# Whole-cell proteome of Synechocystis sp. PCC 6803 PilA1(T77C) reference strain grown on agar (1 to 278 of 2784)

Cells of the cyanobacterium Synechocystis sp. PCC 6803 (motile substrain PCC-M) were scraped from BG-11 agar plates, lysed by bead beating in SDS and digested for proteomics. The strain carries a cysteine substitution (T77C) in the major type IV pilin PilA1, which allows pili to be stained with a thiol-reactive dye, and a streptomycin resistance cassette at the pilA1 locus. It served as the parent background for minor pilin deletion mutants; it still forms dynamic pili but has lost phototactic motility.

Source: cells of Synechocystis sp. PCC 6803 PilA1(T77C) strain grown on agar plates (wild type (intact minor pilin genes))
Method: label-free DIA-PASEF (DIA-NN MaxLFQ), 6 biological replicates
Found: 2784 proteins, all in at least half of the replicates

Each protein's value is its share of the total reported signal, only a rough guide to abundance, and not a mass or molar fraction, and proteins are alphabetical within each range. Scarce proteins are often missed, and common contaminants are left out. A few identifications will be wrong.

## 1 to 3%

| gene | protein name |
| --- | --- |
| apcA | Allophycocyanin alpha chain |
| apcB | Allophycocyanin beta chain |
| cpcA | C-phycocyanin alpha subunit |
| cpcB | C-phycocyanin beta subunit |
| cpcC1 | Phycobilisome 32.1 kDa linker polypeptide, phycocyanin-associated, rod 1 |
| cpcD | Phycobilisome 8.9 kDa linker polypeptide, phycocyanin-associated, rod |
| cpcG | Phycobilisome rod-core linker polypeptide CpcG |
| psaA | Photosystem I P700 chlorophyll a apoprotein A1 |
| psaE | Photosystem I reaction center subunit IV |

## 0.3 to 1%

| gene name | description |
| --- | --- |
| apcC | Phycobilisome 7.8 kDa linker polypeptide, allophycocyanin-associated, core |
| apcD | Allophycocyanin subunit alpha-B |
| apcE | Phycobiliprotein ApcE |
| apcF | Allophycocyanin subunit beta-18 |
| atpA | ATP synthase subunit alpha |
| atpD | ATP synthase subunit beta |
| cbbL | Ribulose bisphosphate carboxylase large chain |
| cbbS | Ribulose bisphosphate carboxylase small subunit |
| ccmK1 | Carboxysome shell protein CcmK1 |
| ccmK2 | Carboxysome shell protein CcmK2 |
| cpcC2 | Phycobilisome 32.1 kDa linker polypeptide, phycocyanin-associated, rod 2 |
| fbaA | Fructose-bisphosphate aldolase class 2 |
| gap2 | Glyceraldehyde-3-phosphate dehydrogenase 2 |
| glnA | Glutamine synthetase |
| glnB | Nitrogen regulatory protein P-II |
| gnd | 6-phosphogluconate dehydrogenase, decarboxylating |
| groEL1 | Chaperonin GroEL 1 |
| groEL2 | Chaperonin GroEL 2 |
| groES | Co-chaperonin GroES |
| hpf | Ribosome hibernation promotion factor |
| hup | DNA-binding protein HU |
| isiA | Iron stress-induced chlorophyll-binding protein |
| isiB | Flavodoxin |
| nrtA | Nitrate/nitrite binding protein NrtA |
| petH | Ferredoxin--NADP reductase |
| psaB | Photosystem I P700 chlorophyll a apoprotein A2 |
| psaC | Photosystem I iron-sulfur center |
| psaD | Photosystem I reaction center subunit II |
| psaF | Photosystem I reaction center subunit III |
| psaL | Photosystem I reaction center subunit XI |
| psbA2 | Photosystem II protein D1 2 |
| psbB | Photosystem II CP47 reaction center protein |
| psbC | Photosystem II CP43 reaction center protein |
| psbD | Photosystem II D2 protein |
| psbO | Photosystem II extrinsic protein O |
| psbV | Photosystem II extrinsic protein V |
| rplL | Large ribosomal subunit protein bL12 |
| sll0654 | Alkaline phosphatase |
| sll0680 |  |
| sll1106 | Sll1106 protein |
| sll1621 | Peroxiredoxin sll1621 |
| sll1873 | Sll1873 protein |
| slr0483 | Slr0483 protein |
| slr1198 | Rehydrin |
| slr1247 |  |
| slr1852 | Slr1852 protein |
| slr1963 | Orange carotenoid-binding protein |
| slr2094 | D-fructose 1,6-bisphosphatase class 2/sedoheptulose 1,7-bisphosphatase |
| sodB | Superoxide dismutase [Fe] |
| trxA | Thioredoxin |
| tuf | Elongation factor Tu |

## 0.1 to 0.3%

| id | name |
| --- | --- |
| acpP | Acyl carrier protein |
| ahcY | Adenosylhomocysteinase |
| argG | Argininosuccinate synthase |
| atpB | ATP synthase subunit a |
| atpF | ATP synthase subunit b |
| atpF2 | ATP synthase subunit b' |
| atpG | ATP synthase gamma chain |
| atpH | ATP synthase subunit delta |
| bfrA | Bacterial ferritin |
| bfrB | Bacterioferritin BfrB |
| ccmM | Carboxysome assembly protein CcmM |
| chr1_11522 |  |
| chr1_22344 |  |
| chr1_248618 |  |
| chr1_66945 |  |
| chr1_93138 |  |
| clpP1 | ATP-dependent Clp protease proteolytic subunit 1 |
| clpP3 | Probable ATP-dependent Clp protease proteolytic subunit 3 |
| clpR | Putative ATP-dependent Clp protease proteolytic subunit-like |
| cpcL | Photosystem I-associated linker protein CpcL |
| cynS | Cyanate hydratase |
| dnaK2 | Chaperone protein DnaK2 |
| efp | Elongation factor P |
| eno | Enolase |
| fabG | 3-oxoacyl-[acyl-carrier-protein] reductase |
| frr | Ribosome-recycling factor |
| fusA | Elongation factor G 1 |
| futA1 | Iron uptake protein A1 |
| futA2 | Iron uptake protein A2 |
| gap1 | Glyceraldehyde-3-phosphate dehydrogenase 1 |
| glgC | Glucose-1-phosphate adenylyltransferase |
| glmS | Glutamine--fructose-6-phosphate aminotransferase [isomerizing] |
| glyA | Serine hydroxymethyltransferase |
| grpE | Protein GrpE |
| hemB | Delta-aminolevulinic acid dehydratase |
| ilvC | Ketol-acid reductoisomerase (NADP(+)) |
| ilvD | Dihydroxy-acid dehydratase |
| kdpB | Potassium-transporting ATPase ATP-binding subunit |
| lexA | Transcription regulator LexA |
| mrgA | Protein MrgA |
| ndhA | NAD(P)H-quinone oxidoreductase subunit 1 |
| ndhO | NAD(P)H-quinone oxidoreductase subunit O |
| ndk | Nucleoside diphosphate kinase |
| opcA | Putative OxPP cycle protein OpcA |
| petA | Cytochrome f |
| petB | Cytochrome b6 |
| petC2 | Cytochrome b6-f complex iron-sulfur subunit 2 |
| petD | Cytochrome b6-f complex subunit 4 |
| petE | Plastocyanin |
| pgk | Phosphoglycerate kinase |
| pgl | 6-phosphogluconolactonase |
| phaB | Acetoacetyl-CoA reductase |
| pnp | Polyribonucleotide nucleotidyltransferase |
| por | Light-dependent protochlorophyllide reductase |
| ppa | Inorganic pyrophosphatase |
| prk | Phosphoribulokinase |
| psb27 | Photosystem II lipoprotein Psb27 |
| psb28 | Photosystem II reaction center Psb28 protein |
| psbE | Cytochrome b559 subunit alpha |
| psbH | Photosystem II reaction center protein H |
| psbQ | CyanoQ |
| psbU | Photosystem II extrinsic protein U |
| pstB1 | Phosphate import ATP-binding protein PstB 1 |
| pstB2 | Phosphate import ATP-binding protein PstB 2 |
| rpiA | Ribose-5-phosphate isomerase A |
| rplA | Large ribosomal subunit protein uL1 |
| rplB | Large ribosomal subunit protein uL2 |
| rplC | Large ribosomal subunit protein uL3 |
| rplD | Large ribosomal subunit protein uL4 |
| rplE | Large ribosomal subunit protein uL5 |
| rplF | Large ribosomal subunit protein uL6 |
| rplI | Large ribosomal subunit protein bL9 |
| rplK | Large ribosomal subunit protein uL11 |
| rplM | Large ribosomal subunit protein uL13 |
| rplP | Large ribosomal subunit protein uL16 |
| rplR | Large ribosomal subunit protein uL18 |
| rplU | Large ribosomal subunit protein bL21 |
| rplW | Large ribosomal subunit protein uL23 |
| rplX | Large ribosomal subunit protein uL24 |
| rpmA | Large ribosomal subunit protein bL27 |
| rpmC | Large ribosomal subunit protein uL29 |
| rpoA | DNA-directed RNA polymerase subunit alpha |
| rps1A | Small ribosomal subunit protein bS1A |
| rpsB | Small ribosomal subunit protein uS2 |
| rpsC | Small ribosomal subunit protein uS3 |
| rpsD | Small ribosomal subunit protein uS4 |
| rpsE | Small ribosomal subunit protein uS5 |
| rpsF | Small ribosomal subunit protein bS6 |
| rpsG | Small ribosomal subunit protein uS7 |
| rpsH | Small ribosomal subunit protein uS8 |
| rpsI | Small ribosomal subunit protein uS9 |
| rpsJ | Small ribosomal subunit protein uS10 |
| rpsL | Small ribosomal subunit protein uS12 |
| rpsM | Small ribosomal subunit protein uS13 |
| rpsO | Small ribosomal subunit protein uS15 |
| rpsQ | Small ribosomal subunit protein uS17 |
| rpsR | Small ribosomal subunit protein bS18 |
| rpsS | Small ribosomal subunit protein uS19 |
| rpsU | Small ribosomal subunit protein bS21 |
| serA | D-3-phosphoglycerate dehydrogenase |
| sll0020 |  |
| sll0051 | Sll0051 protein |
| sll0185 | Sll0185 protein |
| sll0359 | Sll0359 protein |
| sll0408 | Putative thylakoid lumen peptidyl-prolyl cis-trans isomerase sll0408 |
| sll0430 |  |
| sll0576 | HrEpiB |
| sll0656 |  |
| sll0682 |  |
| sll0822 | Sll0822 protein |
| sll1070 |  |
| sll1130 | Sll1130 protein |
| sll1338 | Sll1338 protein |
| sll1514 |  |
| sll1536 |  |
| sll1559 | Soluble hydrogenase 42 kD subunit |
| sll1583 |  |
| sll1654 | Universal stress protein Sll1654 |
| sll1665 | Sll1665 protein |
| sll1721 |  |
| sll1762 | Sll1762 protein |
| sll1784 | Sll1784 protein |
| sll1785 | Sll1785 protein |
| sll1841 |  |
| slr0001 | Slr0001 protein |
| slr0147 | Slr0147 protein |
| slr0172 |  |
| slr0244 | Slr0244 protein |
| slr0288 |  |
| slr0442 | Slr0442 protein |
| slr0453 | Probable phosphoketolase |
| slr0455 | Slr0455 protein |
| slr0670 | Slr0670 protein |
| slr1020 |  |
| slr1128 | Uncharacterized protein slr1128 |
| slr1251 | Peptidyl-prolyl cis-trans isomerase slr1251 |
| slr1722 |  |
| slr1816 | Slr1816 protein |
| slr1854 | Slr1854 protein |
| slr1855 | Slr1855 protein |
| slr1934 |  |
| slr2025 | Slr2025 protein |
| sphX | Protein SphX |
| ssl3364 | Ssl3364 protein |
| ssr1480 | RNA-binding protein |
| ssr1600 | Ssr1600 protein |
| ssr2998 |  |
| tig | Trigger factor |
| tsf | Elongation factor Ts |
| vipp1 | Membrane-associated protein Vipp1 |

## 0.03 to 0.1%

| gene | description |
| --- | --- |
| adk1 | Adenylate kinase 1 |
| argF | Ornithine carbamoyltransferase |
| argH | Argininosuccinate lyase |
| atpC | ATP synthase epsilon chain |
| ccmK4 | Carboxysome shell protein CcmK4 |
| chlP | Geranylgeranyl diphosphate reductase |
| chr1_286222 |  |
| chr1_302301 |  |
| drgA | Protein DrgA |
| folB | Probable dihydroneopterin aldolase |
| ftsH4 | ATP-dependent zinc metalloprotease FtsH 4 |
| glgP | Glycogen phosphorylase |
| hemC | Porphobilinogen deaminase |
| hemE | Uroporphyrinogen decarboxylase |
| hemF | Oxygen-dependent coproporphyrinogen-III oxidase |
| hemL | Glutamate-1-semialdehyde 2,1-aminomutase |
| icd | Isocitrate dehydrogenase [NADP] |
| lpdA | Dihydrolipoyl dehydrogenase |
| ndhD1 | NAD(P)H-quinone oxidoreductase chain 4-1 |
| ndhM | NAD(P)H-quinone oxidoreductase subunit M |
| pepA | Probable cytosol aminopeptidase |
| phaP | Phasin PhaP |
| psaK2 | Photosystem I reaction center subunit PsaK 2 |
| purH | Bifunctional purine biosynthesis protein PurH |
| recA | Protein RecA |
| rnj | Ribonuclease J |
| rplN | Large ribosomal subunit protein uL14 |
| rplO | Large ribosomal subunit protein uL15 |
| rplS | Large ribosomal subunit protein bL19 |
| rplT | Large ribosomal subunit protein bL20 |
| rplV | Large ribosomal subunit protein uL22 |
| rplY | Large ribosomal subunit protein bL25 |
| rpoB | DNA-directed RNA polymerase subunit beta |
| rpoC1 | DNA-directed RNA polymerase subunit gamma |
| rpoC2 | DNA-directed RNA polymerase subunit beta' |
| rpsK | Small ribosomal subunit protein uS11 |
| sat | Sulfate adenylyltransferase |
| sll0041 | Putative methyl-accepting chemotaxis protein sll0041 |
| sll0224 | Sll0224 protein |
| sll0227 | Probable peptidyl-prolyl cis-trans isomerase sll0227 |
| sll0272 | Sll0272 protein |
| sll0529 | Sll0529 protein |
| sll0553 | Sll0553 protein |
| sll0588 | Sll0588 protein |
| sll0726 |  |
| sll0934 |  |
| sll1021 | Flotillin family inner membrane protein sll1021 |
| sll1305 | Sll1305 protein |
| sll1549 | Sll1549 protein |
| sll1825 | Aklaviketone reductase |
| sll1830 | Sll1830 protein |
| slr0006 | L-threonylcarbamoyladenylate synthase |
| slr0038 | Slr0038 protein |
| slr0151 | Slr0151 protein |
| slr0193 | RNA-binding protein |
| slr0552 | Slr0552 protein |
| slr1034 | Thylakoid-associated single-stranded DNA-binding protein slr1034 |
| slr1367 |  |
| slr1704 | Slr1704 protein |
| slr1761 |  |
| slr1780 | Ycf54-like protein |
| slr1859 | Anti-sigma factor antagonist |
| slr2024 | CheY subfamily |
| slr5088 | Slr5088 protein |
| ssl2874 | Putative regulatory protein ssl2874 |
| ssl3044 | Hydrogenase component |
| uvrA | UvrABC system protein A |
| zwf | Glucose-6-phosphate 1-dehydrogenase |

Light-harvesting phycobilisome proteins (phycocyanin, allophycocyanin and their linkers) and photosystem I subunits dominate the top of the list, as expected for a photosynthetic cyanobacterium. The iron stress-induced chlorophyll-binding protein IsiA ranks fairly high, suggesting some iron limitation on the plates. The six replicates are three biological replicates, each processed twice as technical replicates.